BECN1 – Beclin-1 in Homo sapiens (entries 1 to 159 of 318)

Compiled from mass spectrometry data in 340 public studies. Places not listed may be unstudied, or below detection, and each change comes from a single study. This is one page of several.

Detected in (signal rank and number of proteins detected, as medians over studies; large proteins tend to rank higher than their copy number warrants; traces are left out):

• RCC4 cells	#1500 of 6300 (1 study)
• iPSC-derived dopaminergic neurons	#2000 of 8800 (1 study)
• SK-MEL-2 cells	#2100 of 6600 (1 study)
• SaOS-2 cells	#2200 of 7000 (1 study)
• K029A cells	#2100 of 6600 (1 study)
• dermal microvascular endothelial cells	#2300 of 6500 (1 study)
• RC-K8 cells	#2700 of 7800 (1 study)
• HFFF-TERT fibroblasts (Homo sapiens with human cytomegalovirus)	#2400 of 5800 (1 study)
• DAOY cells	#2700 of 7000 (1 study)
• lymphoma cell lines	#3200 of 9100 (1 study)
• peripheral blood mononuclear cells	#2700 of 6100 (4 studies, 2200 to 3400)
• giant cell tumor of bone cells	#2900 of 7000 (1 study)
• blood neutrophils	#2200 of 3900 (2 studies, 1400 to 2900)
• osteoblasts	#3000 of 7100 (1 study)
• synovial membrane	#3000 of 7000 (1 study)
• tumor pericytes	#2700 of 5600 (1 study)
• bone marrow mesenchymal stem cells	#3000 of 7100 (1 study)
• prefrontal cortex	#3300 of 8500 (1 study)
• pancreas	#2900 of 6200 (1 study)
• T cells	#2200 of 3700 (1 study)
• LS174T cells	#2800 of 6000 (1 study)
• CHME3 cells	#2300 of 3800 (1 study)
• lentoid bodies	#3400 of 8700 (1 study)
• foreskin fibroblasts	#3200 of 7200 (1 study)
• A549-ACE2 cells	#3000 of 6300 (1 study)
• T47D cells	#2800 of 5600 (3 studies, 2700 to 3900)
• retinal pigment epithelium	#3200 of 7100 (1 study)
• A549-ACE2 cells (Homo sapiens with Severe acute respiratory syndrome coronavirus 2)	#3000 of 6300 (1 study)
• dermal lymphatic endothelial cells	#2600 of 4600 (1 study)
• fibroblasts (Homo sapiens with Murine respirovirus)	#3300 of 7300 (1 study)
• pericytes (Homo sapiens with Severe acute respiratory syndrome coronavirus 2)	#3100 of 6500 (1 study)
• blood	#2200 of 3400 (1 study)
• A-498 cells	#3300 of 7400 (1 study)
• osteosarcoma cells	#3300 of 7100 (1 study)
• Hs 578T cells	#2900 of 5500 (1 study)
• hTERT RPE-1 cells	#3500 of 7800 (2 studies, 3200 to 3800)
• urothelial cells (Homo sapiens with BK polyomavirus)	#3400 of 7500 (1 study)
• neutrophils	#2500 of 3900 (2 studies, 1800 to 3100)
• MV4-11 cells	#3400 of 7400 (3 studies, 2700 to 5700)
• placenta barrier model	#3300 of 7000 (1 study)
• urothelial cells	#3500 of 7500 (1 study)
• MEL202 R625G-DEG cells	#3600 of 7900 (1 study)
• LS180 cells	#4200 of 11000 (1 study)
• KCNR cells	#3800 of 8700 (1 study)
• AsPC-1 cells	#3300 of 6700 (1 study)
• temporal cortex	#3000 of 5300 (1 study)
• Kasumi-1 cells	#2900 of 5000 (2 studies, 2100 to 3700)
• cancer-associated fibroblasts	#3300 of 6700 (2 studies, 3000 to 3700)
• pericytes (Homo sapiens with Human immunodeficiency virus 1 with Severe acute respiratory syndrome coronavirus 2)	#3300 of 6500 (1 study)
• MM.1S cells	#3400 of 6900 (4 studies, 3000 to 3700)
• thoracic aorta	#3400 of 6800 (1 study)
• metastatic pancreatic ductal adenocarcinoma tumor	#3400 of 7000 (1 study)
• umbilical vein endothelial cells	#3300 of 6200 (2 studies, 3000 to 3500)
• colorectal tumor	#4100 of 10000 (1 study)
• synovial fibroblasts	#3200 of 6000 (1 study)
• MDA-MB-231-LM2 cells	#3100 of 5600 (1 study)
• SK-MEL-28 cells	#4300 of 11000 (1 study)
• A549-hACE2 cells (Homo sapiens with Severe acute respiratory syndrome coronavirus 2)	#3400 of 6700 (1 study)
• melanoma	#3600 of 7400 (2 studies, 2900 to 4300)
• Caco-2 cells	#3500 of 7100 (2 studies, 3000 to 4100)
• HFFF2 cells	#3400 of 6700 (1 study)
• A549-hACE2 cells	#3400 of 6700 (1 study)
• MCF10A cells	#3600 of 7200 (3 studies, 3400 to 6500)
• U1 cells (Homo sapiens with Human immunodeficiency virus 1)	#3400 of 6400 (1 study)
• MAST109 cells	#3900 of 8700 (1 study)
• TEX cells	#3500 of 6800 (1 study)
• VCaP cells	#3600 of 7100 (1 study)
• THP-1 cells	#3300 of 6100 (7 studies, 2600 to 4000)
• monocyte-derived mature dendritic cells (Homo sapiens with Human alphaherpesvirus 1)	#2600 of 3900 (1 study)
• OKF6/TERT1 cells	#2700 of 4100 (1 study)
• GP2d cells	#3500 of 6700 (1 study)
• AML cells	#3300 of 6000 (3 studies, 1900 to 4000)
• pancreatic stroma	#3100 of 5300 (1 study)
• SET-2 cells	#3300 of 5900 (1 study)
• MIA PaCa-2 cells	#3600 of 6900 (4 studies, 3100 to 5500)
• iPSC-derived astrocytes	#3400 of 6100 (2 studies)
• choroid plexus organoids	#3400 of 6300 (1 study)
• monocyte-derived mature dendritic cells	#2700 of 3800 (1 study)
• bone marrow mesenchymal stromal cells	#3300 of 5800 (1 study)
• cancer cell lines	#3700 of 6900 (2 studies, 2900 to 4400)
• GAMG cells	#3700 of 7000 (2 studies, 2900 to 4400)
• MFM223 and MDA-MB-231 cells	#3700 of 6900 (1 study)
• WM239A cells	#3700 of 7200 (1 study)
• JJN-3 cells	#4000 of 8400 (1 study)
• breast tumor	#3600 of 6700 (1 study)
• PC-3 cells	#3700 of 7200 (4 studies, 3300 to 4300)
• lung microvascular endothelial cells	#3000 of 4600 (1 study)
• renal proximal tubular epithelial cells	#3800 of 7500 (1 study)
• HFFF-TERT fibroblasts	#3700 of 6900 (2 studies, 3400 to 3900)
• OCI-Ly1 cells	#3900 of 7900 (1 study)
• mesangial cells	#3700 of 6800 (1 study)
• cerebral cortex	#3500 of 6200 (2 studies, 3300 to 3700)
• Mono-Mac-6 cells	#3400 of 6000 (1 study)
• iPSC-derived microglia	#3600 of 6700 (2 studies, 2600 to 4700)
• HMy2.C1R cells	#3900 of 7700 (1 study)
• KBM-7 cells	#3900 of 7500 (1 study)
• Burkitt lymphoma tumor	#3100 of 4900 (1 study)
• leukemic stem/progenitor cells	#3900 of 7800 (1 study)
• H460 cells	#3600 of 6500 (1 study)
• HFFF-TERT fibroblasts (Homo sapiens with Vaccinia virus)	#3700 of 6900 (2 studies, 3600 to 3900)
• HT-1080 cells	#4100 of 8200 (3 studies, 860 to 4200)
• pericytes	#3600 of 6500 (1 study)
• T-ALL cells	#3900 of 7500 (1 study)
• differentiated neural progenitor cells	#3500 of 5900 (1 study)
• renal proximal tubular epithelial cells (Homo sapiens with BK polyomavirus)	#3900 of 7500 (1 study)
• SK-BR-3 cells	#3400 of 5600 (1 study)
• bone marrow plasma cells	#3500 of 5900 (1 study)
• ARPE-19 cells	#3700 of 6600 (2 studies, 3400 to 4000)
• HT-29 cells	#4300 of 9100 (3 studies, 3600 to 5600)
• ML-2 cells	#3500 of 5800 (1 study)
• transplanted colon organoids	#3100 of 4700 (1 study)
• MRC-5 cells (Homo sapiens with Simian adenovirus Y25 with Severe acute respiratory syndrome coronavirus 2)	#3500 of 5900 (1 study)
• white matter	#3800 of 6900 (1 study)
• BT-549 cells	#3800 of 7000 (3 studies, 2900 to 4300)
• T24 cells	#4100 of 7700 (2 studies, 2300 to 5800)
• iPSC-derived neural cells	#4200 of 8300 (1 study)
• 1BR3-hTERT cells	#4000 of 7400 (1 study)
• MRC-5 cells	#3600 of 5900 (1 study)
• kidney	#3700 of 6400 (1 study)
• Caco-2 cells (Homo sapiens with Severe acute respiratory syndrome coronavirus 2)	#3600 of 6100 (2 studies, 3300 to 4000)
• SEM cells	#4200 of 8100 (1 study)
• brain microvascular endothelial cells	#3800 of 6500 (2 studies, 3600 to 3900)
• hippocampus	#3200 of 4800 (1 study)
• fibroblasts	#3900 of 7000 (2 studies, 3300 to 4500)
• MDA-MB-468 cells	#4200 of 8200 (2 studies, 3400 to 5000)
• mammary xenograft tumor (Homo sapiens with Mus musculus)	#4200 of 8100 (1 study)
• GSC456 glioblastoma stem cells	#3900 of 7000 (1 study)
• iPSC-derived macrophages	#4000 of 7200 (2 studies, 3500 to 4500)
• colorectal cancer organoids	#3700 of 6300 (2 studies, 3200 to 4200)
• endothelial colony forming cells	#4300 of 8300 (1 study)
• HL-60 cells	#3600 of 5700 (3 studies, 2700 to 3900)
• EOL-1 cells	#3600 of 5900 (1 study)
• ME-1 cells	#3600 of 5800 (1 study)
• SD-1 cells	#3600 of 5700 (1 study)
• OCI-AML3 cells	#3700 of 6000 (1 study)
• OCI-AML2 cells	#3700 of 6100 (1 study)
• MCF7 and T47D cells	#4100 of 7400 (1 study)
• head and neck squamous cell carcinoma tumor	#4500 of 9200 (1 study)
• valve interstitial cells	#4100 of 7600 (1 study)
• T2 cells	#3300 of 4700 (1 study)
• lung	#4700 of 9800 (2 studies, 3700 to 5700)
• SK-N-BE(2) cells	#4100 of 7600 (1 study)
• dermal fibroblasts	#3600 of 5700 (3 studies, 3500 to 4200)
• SW480 cells	#4200 of 7900 (5 studies, 4000 to 5200)
• trophectoderm-like cells	#4500 of 8600 (1 study)
• BT-474 cells	#3600 of 5600 (3 studies, 3100 to 6700)
• monocyte-derived macrophages	#3600 of 5800 (3 studies, 3600 to 3700)
• THP-1 macrophages	#3600 of 5600 (4 studies, 3300 to 4500)
• OCI-AML5 cells	#3700 of 5900 (1 study)
• KG-1 cells	#3700 of 6000 (1 study)
• liver spheroids	#3700 of 5900 (1 study)
• mobilized peripheral blood CD34+ cells	#4400 of 8300 (1 study)
• CD4+CCR6- T cells	#3400 of 5000 (1 study)
• Mast97 cells	#4500 of 8700 (1 study)
• interventricular septum	#3600 of 5400 (1 study)
• MM6 cells	#3700 of 5900 (1 study)
• TT cells	#4400 of 8100 (1 study)
• SIG-M5 cells	#3700 of 5800 (1 study)
• A549 cells	#4200 of 7400 (13 studies, middle half 3900 to 4600)